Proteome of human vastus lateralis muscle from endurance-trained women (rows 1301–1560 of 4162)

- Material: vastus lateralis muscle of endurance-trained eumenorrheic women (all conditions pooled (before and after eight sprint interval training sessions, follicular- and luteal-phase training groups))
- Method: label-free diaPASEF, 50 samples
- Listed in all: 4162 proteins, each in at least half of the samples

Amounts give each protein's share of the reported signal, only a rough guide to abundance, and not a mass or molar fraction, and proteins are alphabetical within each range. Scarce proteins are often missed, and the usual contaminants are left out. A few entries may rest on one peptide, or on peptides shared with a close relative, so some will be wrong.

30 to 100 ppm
AARSD1 (Alanyl-tRNA editing protein Aarsd1); ABCB6 (ATP-binding cassette sub-family B member 6); ABHD11 (sn-1-specific diacylglycerol lipase ABHD11); ACAD9 (Complex I assembly factor ACAD9, mitochondrial); ACTR1A (Alpha-centractin); ACTR1B (Beta-centractin); ACTR3 (Actin-related protein 3); ACYP1 (Acylphosphatase-1); ADHFE1 (Hydroxyacid-oxoacid transhydrogenase, mitochondrial); ADK (Adenosine kinase); ADPRS (ADP-ribosylhydrolase ARH3); ADRM1 (Proteasomal ubiquitin receptor ADRM1); AGBL1 (Cytosolic carboxypeptidase 4); AGT (Angiotensinogen); AHSG (Alpha-2-HS-glycoprotein).
AIMP2 (Aminoacyl tRNA synthase complex-interacting multifunctional protein 2); AMBP (Protein AMBP); ANXA4 (Annexin A4); AP2S1 (AP-2 complex subunit sigma); APEX1 (DNA repair nuclease/redox regulator APEX1); APOB (Apolipoprotein B-100); APOD (Apolipoprotein D); APPL1 (DCC-interacting protein 13-alpha); ARHGAP1 (Rho GTPase-activating protein 1); ARL3 (ADP-ribosylation factor-like protein 3); ARPC5L (Actin-related protein 2/3 complex subunit 5-like protein); ART3 (Ecto-ADP-ribosyltransferase 3); ASAH1 (Acid ceramidase); ATP1A1 (Sodium/potassium-transporting ATPase subunit alpha-1); ATPAF1 (ATP synthase mitochondrial F1 complex assembly factor 1).
BAG6 (Large proline-rich protein BAG6); BCAP31 (B-cell receptor-associated protein 31); BCS1L (Mitochondrial chaperone BCS1); BPHL (Serine hydrolase BPHL); BRCC3 (Lys-63-specific deubiquitinase BRCC36); C4orf54 (Uncharacterized protein C4orf54); C9 (Complement component C9); CAND1 (Cullin-associated NEDD8-dissociated protein 1); CARS2 (Probable cysteine--tRNA ligase, mitochondrial); CAVIN2 (Caveolae-associated protein 2); CBR4 (3-oxoacyl-[acyl-carrier-protein] reductase); CD14 (Monocyte differentiation antigen CD14); CDC42 (Cell division control protein 42 homolog); CDNF (Cerebral dopamine neurotrophic factor); CHMP6 (Charged multivesicular body protein 6).
CLASP2 (CLIP-associating protein 2); CLEC3B (Tetranectin); CLYBL (Citramalyl-CoA lyase, mitochondrial); CMC2 (COX assembly mitochondrial protein 2 homolog); CMPK2 (UMP-CMP kinase 2, mitochondrial); COA3 (Cytochrome c oxidase assembly factor 3 homolog, mitochondrial); COL18A1 (Collagen alpha-1(XVIII) chain); COL5A3 (Collagen alpha-3(V) chain); COMTD1 (Catechol O-methyltransferase domain-containing protein 1); COPS2 (COP9 signalosome complex subunit 2); CTBP1 (C-terminal-binding protein 1); CUL4A (Cullin-4A); CYRIB (CYFIP-related Rac1 interactor B); CYTH1 (Cytohesin-1); DARS2 (Aspartate--tRNA ligase, mitochondrial).
DCAF6 (DDB1- and CUL4-associated factor 6); DDX19A (ATP-dependent RNA helicase DDX19A); DHODH (Dihydroorotate dehydrogenase (quinone), mitochondrial); DHRS4 (Dehydrogenase/reductase SDR family member 4); DHX9 (ATP-dependent RNA helicase A); DNM2 (Dynamin-2); DYNLRB1 (Dynein light chain roadblock-type 1); EGFLAM (Pikachurin); EHBP1L1 (EH domain-binding protein 1-like protein 1); EIF3A (Eukaryotic translation initiation factor 3 subunit A); EIF3B (Eukaryotic translation initiation factor 3 subunit B); EIF3E (Eukaryotic translation initiation factor 3 subunit E); EIF3I (Eukaryotic translation initiation factor 3 subunit I); EIF3L (Eukaryotic translation initiation factor 3 subunit L); EIF4G2 (Eukaryotic translation initiation factor 4 gamma 2).
ELAVL1 (ELAV-like protein 1); EML2 (Echinoderm microtubule-associated protein-like 2); EPDR1 (Mammalian ependymin-related protein 1); ETF1 (Eukaryotic peptide chain release factor subunit 1); ETHE1 (Persulfide dioxygenase ETHE1, mitochondrial); F2 (Prothrombin); FABP5 (Fatty acid-binding protein 5); FAHD2A (Oxaloacetate tautomerase FAHD2A, mitochondrial); FBL (rRNA 2'-O-methyltransferase fibrillarin); FDPS (Farnesyl pyrophosphate synthase); FERMT2 (Fermitin family homolog 2); FN3K (Fructosamine-3-kinase); FTL (Ferritin light chain); FUBP1 (Far upstream element-binding protein 1); FUS (RNA-binding protein FUS).
FXR1 (RNA-binding protein FXR1); FYCO1 (FYVE and coiled-coil domain-containing protein 1); GCSH (Glycine cleavage system H protein, mitochondrial); GFM1 (Elongation factor G, mitochondrial); GNA11 (Guanine nucleotide-binding protein subunit alpha-11); GNAI2 (Guanine nucleotide-binding protein G(i) subunit alpha-2); GRPEL1 (GrpE protein homolog 1, mitochondrial); H1-0 (Histone H1.0); H6PD (GDH/6PGL endoplasmic bifunctional protein); HARS1 (Histidine--tRNA ligase, cytoplasmic); HAX1 (HCLS1-associated protein X-1); HDDC2 (5'-deoxynucleotidase HDDC2); HDHD5 (Haloacid dehalogenase-like hydrolase domain-containing 5); HERVK_113/ERVK-25/ERVK-11/… (Endogenous retrovirus group K member 113 Pol protein); HLA-A (HLA class I histocompatibility antigen, A alpha chain).
HMGCL (Hydroxymethylglutaryl-CoA lyase, mitochondrial); HNRNPH3 (Heterogeneous nuclear ribonucleoprotein H3); HNRNPR (Heterogeneous nuclear ribonucleoprotein R); HP1BP3 (Heterochromatin protein 1-binding protein 3); IDE (Insulin-degrading enzyme); IGFN1 (Immunoglobulin-like and fibronectin type III domain-containing protein 1); IGHV3-23/IGHV3-30/IGHV3-30-5 (Immunoglobulin heavy variable 3-23); IGKV3-15 (Immunoglobulin kappa variable 3-15); IGKV3D-11/IGKV3-11 (Immunoglobulin kappa variable 3D-11); INPP1 (Inositol polyphosphate 1-phosphatase); IPO7 (Importin-7); IST1 (IST1 homolog); ITIH2 (Inter-alpha-trypsin inhibitor heavy chain H2); ITIH4 (Inter-alpha-trypsin inhibitor heavy chain H4); LAMTOR1 (Ragulator complex protein LAMTOR1).
LDHD (Probable D-lactate dehydrogenase, mitochondrial); LMO7 (LIM domain only protein 7); LNPK (Endoplasmic reticulum junction formation protein lunapark); LRPAP1 (Alpha-2-macroglobulin receptor-associated protein); LSM4 (U6 snRNA-associated Sm-like protein LSm4); LYRM7 (Complex III assembly factor LYRM7); LYZ (Lysozyme C); MAOA (Amine oxidase [flavin-containing] A); MAPK12 (Mitogen-activated protein kinase 12); MAPRE2 (Microtubule-associated protein RP/EB family member 2); MAT2A (S-adenosylmethionine synthase isoform type-2); MATR3 (Matrin-3); MCCC2 (Methylcrotonoyl-CoA carboxylase beta chain, mitochondrial); MCTS1 (Malignant T-cell-amplified sequence 1); MICOS10 (MICOS complex subunit MIC10).
MICU2 (Calcium uptake protein 2, mitochondrial); MIX23 (Protein MIX23); MLYCD (Malonyl-CoA decarboxylase, mitochondrial); MMAB (Corrinoid adenosyltransferase MMAB); MRI1 (Methylthioribose-1-phosphate isomerase); MRPL46 (Large ribosomal subunit protein mL46); MRPL47 (Large ribosomal subunit protein uL29m); MRPS15 (Small ribosomal subunit protein uS15m); MRPS17 (Small ribosomal subunit protein uS17m); MRPS7 (Small ribosomal subunit protein uS7m); MTPN (Myotrophin); MTX1 (Metaxin-1); MTX2 (Metaxin-2); NAGK (N-acetyl-D-glucosamine kinase); NCEH1 (Neutral cholesterol ester hydrolase 1).
NHERF2 (Na(+)/H(+) exchange regulatory cofactor NHE-RF2); NIBAN1 (Protein Niban 1); NIF3L1 (NIF3-like protein 1); NME3 (Nucleoside diphosphate kinase 3); NMNAT3 (Nicotinamide/nicotinic acid mononucleotide adenylyltransferase 3); NOS1 (Nitric oxide synthase 1); NPEPL1 (Probable aminopeptidase NPEPL1); NPM1 (Nucleophosmin); NQO2 (Ribosyldihydronicotinamide dehydrogenase [quinone]); NT5C (5'(3')-deoxyribonucleotidase, cytosolic type); NUDC (Nuclear migration protein nudC); NXN (Nucleoredoxin); OPTN (Optineurin); OXCT1 (Succinyl-CoA:3-ketoacid coenzyme A transferase 1, mitochondrial); PAK1 (Serine/threonine-protein kinase PAK 1).
PARVB (Beta-parvin); PDPR (Pyruvate dehydrogenase phosphatase regulatory subunit, mitochondrial); PFDN1 (Prefoldin subunit 1); PGRMC1 (Membrane-associated progesterone receptor component 1); PIN4 (Peptidyl-prolyl cis-trans isomerase NIMA-interacting 4); PLP2 (Proteolipid protein 2); PLPBP (Pyridoxal phosphate homeostasis protein); POLDIP2 (Polymerase delta-interacting protein 2); PPA1 (Inorganic pyrophosphatase); PPA2 (Inorganic pyrophosphatase 2, mitochondrial); PPME1 (Protein phosphatase methylesterase 1); PPP3CB (Serine/threonine-protein phosphatase 2B catalytic subunit beta isoform); PPP5C (Serine/threonine-protein phosphatase 5); PRMT1 (Protein arginine N-methyltransferase 1); PRMT5 (Protein arginine N-methyltransferase 5).
PSME2 (Proteasome activator complex subunit 2); PTPN11 (Tyrosine-protein phosphatase non-receptor type 11); RAB12 (Ras-related protein Rab-12); RALB (Ras-related protein Ral-B); RAP1A (Ras-related protein Rap-1A); RASA4 (Ras GTPase-activating protein 4); RBKS (Ribokinase); RBM24 (RNA-binding protein 24); RCN1 (Reticulocalbin-1); RMDN1 (Regulator of microtubule dynamics protein 1); RPL21 (Large ribosomal subunit protein eL21); RPL23 (Large ribosomal subunit protein uL14); RPL5 (Large ribosomal subunit protein uL18); RPS11 (Small ribosomal subunit protein uS17); RPS15 (Small ribosomal subunit protein uS19).
RPS27L (Ribosomal protein eS27-like); RPS5 (Small ribosomal subunit protein uS7); RPS8 (Small ribosomal subunit protein eS8); RTCB (RNA-splicing ligase RtcB homolog); RTN4IP1 (NAD(P)H oxidoreductase RTN4IP1, mitochondrial); S100A4 (Protein S100-A4); S100A9 (Protein S100-A9); SCFD2 (Sec1 family domain-containing protein 2); SCRN3 (Secernin-3); SESN1 (Sestrin-1); SETD7 (Histone-lysine N-methyltransferase SETD7); SLC25A6 (ADP/ATP translocase 3); SLC2A4 (Solute carrier family 2, facilitated glucose transporter member 4); SND1 (Staphylococcal nuclease domain-containing protein 1); SNRPE (Small nuclear ribonucleoprotein E).
SNX3 (Sorting nexin-3); SOD3 (Extracellular superoxide dismutase [Cu-Zn]); SPAG17 (Sperm-associated antigen 17); SQOR (Sulfide:quinone oxidoreductase, mitochondrial); SRM (Spermidine synthase); SRP9 (Signal recognition particle 9 kDa protein); SRPRB (Signal recognition particle receptor subunit beta); SRSF1 (Serine/arginine-rich splicing factor 1); SRSF7 (Serine/arginine-rich splicing factor 7); STOM (Stomatin); SUB1 (Activated RNA polymerase II transcriptional coactivator p15); SURF1 (Surfeit locus protein 1); SYNC (Syncoilin); SYNGR2 (Synaptogyrin-2); TAF15 (TATA-binding protein-associated factor 2N).
TFRC (Transferrin receptor protein 1); TIMM21 (Mitochondrial import inner membrane translocase subunit Tim21); TIMM50 (Mitochondrial import inner membrane translocase subunit TIM50); TMEM182 (Transmembrane protein 182); TMEM205 (Transmembrane protein 205); TMEM33 (Transmembrane protein 33); TMT1A (Thiol S-methyltransferase TMT1A); TNPO1 (Transportin-1); TNXB (Tenascin-X); TOLLIP (Toll-interacting protein); TOMM70 (Mitochondrial import receptor subunit TOM70); TPM4 (Tropomyosin alpha-4 chain); TPP1 (Tripeptidyl-peptidase 1); TPSB2/TPSAB1 (Tryptase beta-2); TSFM (Elongation factor Ts, mitochondrial).
TSN (Translin); TUBB3 (Tubulin beta-3 chain); TUBB4A (Tubulin beta-4A chain); TXNDC5 (Thioredoxin domain-containing protein 5); TXNRD1 (Thioredoxin reductase 1, cytoplasmic); UBA3 (NEDD8-activating enzyme E1 catalytic subunit); UBE2K (Ubiquitin-conjugating enzyme E2 K); UFM1 (Ubiquitin-fold modifier 1); UQCC5 (Ubiquinol-cytochrome c reductase complex assembly factor 5); USP13 (Ubiquitin carboxyl-terminal hydrolase 13); USP15 (Ubiquitin carboxyl-terminal hydrolase 15); USP19 (Ubiquitin carboxyl-terminal hydrolase 19); USP9X (Ubiquitin carboxyl-terminal hydrolase 9X); VARS1 (Valine--tRNA ligase); VKORC1L1 (Vitamin K epoxide reductase complex subunit 1-like protein 1).
VPS35 (Vacuolar protein sorting-associated protein 35); VTN (Vitronectin); VWA8 (von Willebrand factor A domain-containing protein 8); XPNPEP1 (Xaa-Pro aminopeptidase 1); YWHAQ (14-3-3 protein theta).